Title: Pseudomonas putida flgM, Negative regulator of flagellin synthesis

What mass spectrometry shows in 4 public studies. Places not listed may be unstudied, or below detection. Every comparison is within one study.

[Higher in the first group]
0.2 mM NaF vs no NaF in crcB deletion [Pseudomonas putida KT2440 cells in early exponential growth]: 3.2× (n=3)

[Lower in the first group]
fleQ deletion vs parent strain [engineered Pseudomonas putida KT2440 strain 2162 cells]: quantified only in parent 2162 (n=4)
p-coumarate added to D-alanine and L-malate vs D-alanine and L-malate alone [engineered Pseudomonas putida KT2440 strain grown in M9 minimal medium]: 3.9× (n=3)
0.5 uM PQQ vs DMSO, start-phase culture [Pseudomonas putida KT2440 cells]: 2× (n=4)
50 uM PQQ vs DMSO, start-phase culture [Pseudomonas putida KT2440 cells]: 2.7× (n=4)

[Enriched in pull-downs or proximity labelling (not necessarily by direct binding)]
PQQ6 probe vs native PQQ [Pseudomonas putida KT2440 cells labeled in situ and enriched on streptavidin]: 3.7× (n=4)